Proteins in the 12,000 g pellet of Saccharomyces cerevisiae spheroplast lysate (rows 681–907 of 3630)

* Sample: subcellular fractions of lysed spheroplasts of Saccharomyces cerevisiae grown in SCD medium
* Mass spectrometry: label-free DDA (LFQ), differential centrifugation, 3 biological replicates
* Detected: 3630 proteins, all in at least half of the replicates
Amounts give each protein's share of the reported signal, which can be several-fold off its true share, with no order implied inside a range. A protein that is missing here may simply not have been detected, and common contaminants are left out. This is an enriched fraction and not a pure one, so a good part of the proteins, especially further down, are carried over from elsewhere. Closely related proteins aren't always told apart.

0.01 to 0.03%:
gene	protein	known_location
ADE6	Phosphoribosylformylglycinamidine synthase	cytoplasm
ADP1	Probable ATP-dependent permease	endoplasmic reticulum
AGE2	ADP-ribosylation factor GTPase-activating protein effector protein 2	cytoplasm and Golgi
AGP1	General amino acid permease AGP1	cell membrane
AHA1	Hsp90 co-chaperone AHA1	cytoplasm
AIM14	Probable metalloreductase AIM14	membrane
AMD1	AMP deaminase	
APT1	Adenine phosphoribosyltransferase 1	cytoplasm and nucleus
ARC35	Actin-related protein 2/3 complex subunit 2	cytoplasm and cytoskeleton
ARE2	Sterol O-acyltransferase 2	endoplasmic reticulum
ARO8	Aromatic/aminoadipate aminotransferase 1	cytoplasm
ARP2	Actin-related protein 2	cytoplasm and cytoskeleton
ARP9	Actin-like protein ARP9	nucleus
ARX1	Probable metalloprotease ARX1	cytoplasm and nucleus
ASK10	Activator of SKN7 protein 10	cytoplasm
AST1	Protein AST1	cell membrane and membrane raft
AST2	Protein AST2	
AYR1	NADPH-dependent 1-acyldihydroxyacetone phosphate reductase	lipid droplet and mitochondrion
BAP3	Valine amino-acid permease	membrane
BBC1	Myosin tail region-interacting protein MTI1	cytoplasm and cytoskeleton
BCY1	cAMP-dependent protein kinase regulatory subunit	cytoplasm and nucleus
BEM2	GTPase-activating protein BEM2/IPL2	
BOS1	Protein transport protein BOS1	Golgi and endoplasmic reticulum
BPT1	Bile pigment transporter 1	vacuole
CAB1	Pantothenate kinase CAB1	cytoplasm and nucleus
CAF20	Cap-associated protein CAF20	cytoplasm
CCC1	Protein CCC1	Golgi and vacuole
CCT3	T-complex protein 1 subunit gamma	cytoplasm
CCT4	T-complex protein 1 subunit delta	cytoplasm
CCT7	T-complex protein 1 subunit eta	cytoplasm
CCT8	T-complex protein 1 subunit theta	cytoplasm
CDC14	Tyrosine-protein phosphatase CDC14	nucleus and nucleolus
CDC39	General negative regulator of transcription subunit 1	cytoplasm and nucleus
CHS3	Chitin synthase 3	cell membrane and bud neck
COG4	Conserved oligomeric Golgi complex subunit 4	Golgi
COY1	Protein CASP	Golgi
CPR6	Peptidyl-prolyl cis-trans isomerase CPR6	cytoplasm
CRH1	Congo red hypersensitive protein 1	secreted and cell wall
CWH41	Mannosyl-oligosaccharide glucosidase	endoplasmic reticulum
DBP6	ATP-dependent RNA helicase DBP6	nucleus and nucleolus
DBP9	ATP-dependent RNA helicase DBP9	nucleus and nucleolus
DCW1	Mannan endo-1,6-alpha-mannosidase DCW1	cell membrane
DHH1	ATP-dependent RNA helicase DHH1	cytoplasm and p-body
DNF1	Phospholipid-transporting ATPase DNF1	cell membrane and endosome membrane
DOP1	Protein DOP1	Golgi
DPP1	Diacylglycerol pyrophosphate phosphatase 1	vacuole
DSK2	Ubiquitin domain-containing protein DSK2	nucleus
DUG1	Cys-Gly metallodipeptidase DUG1	cytoplasm and mitochondrion
ECM14	Inactive metallocarboxypeptidase ECM14	vacuole and secreted
EDE1	EH domain-containing and endocytosis protein 1	cytoplasm
EMC2	ER membrane protein complex subunit 2	endoplasmic reticulum
EPT1	Choline/ethanolaminephosphotransferase 1	Golgi
ERO1	Endoplasmic oxidoreductin-1	endoplasmic reticulum
ERV41	ER-derived vesicles protein ERV41	endoplasmic reticulum and Golgi
ESF1	Pre-rRNA-processing protein ESF1	nucleus and nucleolus
ESS1	Peptidyl-prolyl cis-trans isomerase ESS1	cytoplasm and nucleus
EXG1	Glucan 1,3-beta-glucosidase I/II	secreted and cell wall
FET5	Iron transport multicopper oxidase FET5	cell membrane
FLC2	Flavin carrier protein 2	endoplasmic reticulum
FMP52	Protein FMP52, mitochondrial	mitochondrion
FRA1	Putative Xaa-Pro aminopeptidase FRA1	cytoplasm
FRS1	Phenylalanine--tRNA ligase beta subunit	cytoplasm
FSH1	Family of serine hydrolases 1	cytoplasm and nucleus
FUN12	Eukaryotic translation initiation factor 5B	cytoplasm
FUN26	Nucleoside transporter FUN26	membrane
FUS3	Mitogen-activated protein kinase FUS3	nucleus and cytoplasm
GAS3	Probable 1,3-beta-glucanosyltransferase GAS3	secreted and cell wall
GCN1	eIF-2-alpha kinase activator GCN1	cytoplasm
GCN20	Protein GCN20	
GET1	Golgi to ER traffic protein 1	endoplasmic reticulum and Golgi
GLN1	Glutamine synthetase	cytoplasm
GLR1	Glutathione reductase	cytoplasm and nucleus
GNT1	Glucose N-acetyltransferase 1	Golgi and vacuole
GPA1	Guanine nucleotide-binding protein alpha-1 subunit	cell membrane and endosome membrane
GPD2	Glycerol-3-phosphate dehydrogenase [NAD(+)] 2, mitochondrial	cytoplasm and mitochondrion
GPI16	GPI transamidase component GPI16	endoplasmic reticulum
GRX2	Glutaredoxin-2	cytoplasm and mitochondrion
HCR1	Eukaryotic translation initiation factor 3 subunit J	cytoplasm
HIS1	ATP phosphoribosyltransferase	cytoplasm
HIS4	Histidine biosynthesis trifunctional protein	
HSP104	Heat shock protein 104	cytoplasm and nucleus
HTS1	Histidine--tRNA ligase, mitochondrial	cytoplasm and mitochondrion
HXT7/HXT6	High-affinity hexose transporter HXT7	membrane
IML1	Vacuolar membrane-associated protein IML1	vacuole
IMP3	U3 small nucleolar ribonucleoprotein protein IMP3	nucleus and nucleolus
IRC22	Increased recombination centers protein 22	endoplasmic reticulum
ISW1	ISWI chromatin-remodeling complex ATPase ISW1	nucleus
JEM1	DnaJ-like chaperone JEM1	endoplasmic reticulum and nucleus
KAP95	Importin subunit beta-1	cytoplasm and nucleus
KRI1	Protein KRI1	nucleus and nucleolus
KRR1	KRR1 small subunit processome component	nucleus and nucleolus
KTR4	Probable mannosyltransferase KTR4	membrane
LCB4	Sphingoid long chain base kinase 4	cell membrane and endoplasmic reticulum
LEM3	Phospholipid-transporting ATPase accessory subunit LEM3	cell membrane
LHS1	Heat shock protein 70 homolog LHS1	endoplasmic reticulum
LSM4	LSM complex subunit LSM4	nucleus and cytoplasm
LYS20	Homocitrate synthase, cytosolic isozyme	cytoplasm
MAK5	ATP-dependent RNA helicase MAK5	nucleus and nucleolus
MCM3	DNA replication licensing factor MCM3	nucleus
MDM20	N-terminal acetyltransferase B complex subunit MDM20	cytoplasm
MET17	Homocysteine/cysteine synthase	cytoplasm
MEX67	mRNA export factor MEX67	nucleus and cytoplasm
MKC7	Aspartic proteinase MKC7	cell membrane
MON2	Protein MON2	Golgi
MPD2	Protein disulfide isomerase MPD2	endoplasmic reticulum
MSC7	Putative aldehyde dehydrogenase-like protein YHR039C	endoplasmic reticulum
MVD1	Diphosphomevalonate decarboxylase	
MYO2	Myosin-2	bud neck and bud tip
NAM7	ATP-dependent helicase NAM7	cytoplasm
NAP1	Nucleosome assembly protein	cytoplasm and nucleus
NET1	Nucleolar protein NET1	nucleus and nucleolus
NHP6B	Non-histone chromosomal protein 6B	nucleus and chromosome
NIC96	Nucleoporin NIC96	nucleus and nuclear pore complex
NIP7	60S ribosome subunit biogenesis protein NIP7	cytoplasm and nucleus
NOT5	General negative regulator of transcription subunit 5	cytoplasm and nucleus
NPR1	Nitrogen permease reactivator protein	cytoplasm
NRP1	Putative RNA-binding protein involved in heterochromatin assembly	chromosome and nucleus
NUG1	Nuclear GTP-binding protein NUG1	nucleus
OPI3	Phosphatidyl-N-methylethanolamine N-methyltransferase	endoplasmic reticulum and mitochondrion
OST5	Dolichyl-diphosphooligosaccharide--protein glycosyltransferase subunit OST5	endoplasmic reticulum
PAA1	Polyamine N-acetyltransferase 1	cytoplasm
PAT1	Deadenylation-dependent mRNA-decapping factor PAT1	cytoplasm and nucleus
PCS60	Oxalate--CoA ligase	peroxisome
PEX11	Peroxisomal membrane protein PMP27	peroxisome
PHA2	Probable prephenate dehydratase	cytoplasm
PIS1	CDP-diacylglycerol--inositol 3-phosphatidyltransferase	microsome membrane and endoplasmic reticulum
PNC1	Nicotinamidase	cytoplasm and nucleus
POL2	DNA polymerase epsilon catalytic subunit A	nucleus
POL5	rDNA transcriptional regulator POL5	nucleus and nucleolus
PRB1	Cerevisin	vacuole
PRO2	Gamma-glutamyl phosphate reductase	
PRO3	Pyrroline-5-carboxylate reductase	
PRS1	Ribose-phosphate pyrophosphokinase 1	cytoplasm
PUN1	Protein PUN1	cell membrane
PYP1	Polyol phosphate phosphatase PYP1	cytoplasm and nucleus
RAD30	DNA polymerase eta	nucleus
RLF2	Chromatin assembly factor 1 subunit A	nucleus
RLP24	Ribosome biogenesis protein RLP24	cytoplasm and nucleus
RLP7	Ribosome biogenesis protein RLP7	nucleus and nucleolus
RNA1	Ran GTPase-activating protein 1	cytoplasm
RNR2	Ribonucleoside-diphosphate reductase small chain 1	nucleus
RNR4	Ribonucleoside-diphosphate reductase small chain 2	nucleus
RRP1	Ribosomal RNA-processing protein 1	nucleus and nucleolus
RRS1	Regulator of ribosome biosynthesis	nucleus
RSC6	Chromatin structure-remodeling complex protein RSC6	nucleus
RSC8	Chromatin structure-remodeling complex protein RSC8	nucleus
RSN1	Uncharacterized protein RSN1	membrane
RVB1	RuvB-like protein 1	nucleus
RVS167	Reduced viability upon starvation protein 167	cytoplasm and cytoskeleton
SAS3	Histone acetyltransferase SAS3	nucleus
SBA1	Co-chaperone protein SBA1	
SCJ1	DnaJ-related protein SCJ1	endoplasmic reticulum
SEC18	Vesicular-fusion protein SEC18	cytoplasm
SEC26	Coatomer subunit beta	cytoplasm and Golgi
SEC27	Coatomer subunit beta'	cytoplasm and Golgi
SFB3	SED5-binding protein 3	cytoplasm and Golgi
SFH5	Phosphatidylinositol transfer protein SFH5	cytoplasm and endoplasmic reticulum
SFT2	Protein transport protein SFT2	Golgi
SGT2	Small glutamine-rich tetratricopeptide repeat-containing protein 2	cytoplasm
SGV1	Serine/threonine-protein kinase BUR1	nucleus
SHE10	Outer spore wall assembly protein SHE10	mitochondrion
SHS1	Seventh homolog of septin 1	membrane and bud neck
SKP1	Suppressor of kinetochore protein 1	cytoplasm and nucleus
SMF3	Iron transporter SMF3	vacuole and endoplasmic reticulum
SMT3	Ubiquitin-like protein SMT3	
SNL1	HSP70 co-chaperone SNL1	endoplasmic reticulum and nucleus
SPC3	Signal peptidase complex subunit 3	endoplasmic reticulum
SPE3	Spermidine synthase SPE3	
SRM1	Guanine nucleotide exchange factor SRM1	nucleus
SRP1	Importin subunit alpha	cytoplasm and perinuclear region
SSA4	Heat shock protein SSA4	cytoplasm
SSF1	Ribosome biogenesis protein SSF1	nucleus and nucleolus
STE18	Guanine nucleotide-binding protein subunit gamma	membrane
STE4	Guanine nucleotide-binding protein subunit beta	
STT3	Dolichyl-diphosphooligosaccharide--protein glycosyltransferase subunit STT3	endoplasmic reticulum
SWP1	Dolichyl-diphosphooligosaccharide--protein glycosyltransferase subunit SWP1	endoplasmic reticulum
TAF9	SAGA complex/transcription factor TFIID complex subunit TAF9	nucleus
TCB1	Tricalbin-1	cell membrane and endoplasmic reticulum
TCB2	Tricalbin-2	cell membrane and endoplasmic reticulum
TDA3	Putative oxidoreductase TDA3	cytoplasm and late endosome
THI7/THI72	Thiamine transporter	membrane
TIF11	Eukaryotic translation initiation factor 1A	
TIF4632	Eukaryotic initiation factor 4F subunit p130	cytoplasm
TLG1	t-SNARE affecting a late Golgi compartment protein 1	Golgi and early endosome membrane
TLG2	t-SNARE affecting a late Golgi compartment protein 2	Golgi and endosome membrane
TMA46	Translation machinery-associated protein 46	cytoplasm
TNA1	High-affinity nicotinic acid transporter	membrane
TOR1	Serine/threonine-protein kinase TOR1	cell membrane and vacuole
TPM1	Tropomyosin-1	cytoplasm and cytoskeleton
TRP5	Tryptophan synthase	
TRX2	Thioredoxin-2	cytoplasm and Golgi
TY1B-OL	Transposon Ty1-OL Gag-Pol polyprotein	cytoplasm and nucleus
TY2A-C	Transposon Ty2-C Gag polyprotein	cytoplasm
UBP3	Ubiquitin carboxyl-terminal hydrolase 3	
UIP3	ULP1-interacting protein 3	nucleus and cell membrane
URA1	Dihydroorotate dehydrogenase (fumarate)	cytoplasm
URA3	Orotidine 5'-phosphate decarboxylase	
URA5	Orotate phosphoribosyltransferase 1	
URB1	Nucleolar pre-ribosomal-associated protein 1	nucleus and nucleolus
UTH1	Probable secreted beta-glucosidase UTH1	mitochondrion and secreted
UTP6	U3 small nucleolar RNA-associated protein 6	nucleus and nucleolus
UTP7	U3 small nucleolar RNA-associated protein 7	nucleus and nucleolus
VBA4	Vacuolar basic amino acid transporter 4	vacuole
VCX1	Vacuolar calcium ion transporter	vacuole
VIP1	Inositol hexakisphosphate and diphosphoinositol-pentakisphosphate kinase	cytoplasm and cytoskeleton
VMA8	V-type proton ATPase subunit D	vacuole
VRP1	Verprolin	cytoplasm and cytoskeleton
VTC2	Vacuolar transporter chaperone complex subunit 2	vacuole and cytoplasm
YBR096W	Probable thioesterase YBR096W	
YCK1	Casein kinase I homolog 1	cell membrane and mitochondrion
YCR016W	Uncharacterized protein YCR016W	
YDR341C	Arginine--tRNA ligase, cytoplasmic	cytoplasm and cytosol
YET1	Endoplasmic reticulum transmembrane protein 1	endoplasmic reticulum
YET3	Endoplasmic reticulum transmembrane protein 3	endoplasmic reticulum
YHL017W	Uncharacterized membrane protein YHL071W	Golgi
YHR020W	Putative proline--tRNA ligase YHR020W	
YIM1	Protein YIM1	lipid droplet and mitochondrion
YJU3	Monoglyceride lipase	lipid droplet and cytoplasm
YND1	Golgi apyrase	Golgi and membrane
YNR066C	Uncharacterized membrane glycoprotein YNR066C	membrane
YPK3	Serine/threonine-protein kinase YPK3	cytoplasm
YPL225W	Protein PBDC1 homolog	cytoplasm
YPQ1	Vacuolar lysine transporter YPQ1	vacuole
YPR1	Aldehyde reductase YPR1	cytoplasm
YPT6	GTP-binding protein YPT6	cell membrane
YRO2	Protein YRO2	membrane
YVC1	Calcium channel YVC1	vacuole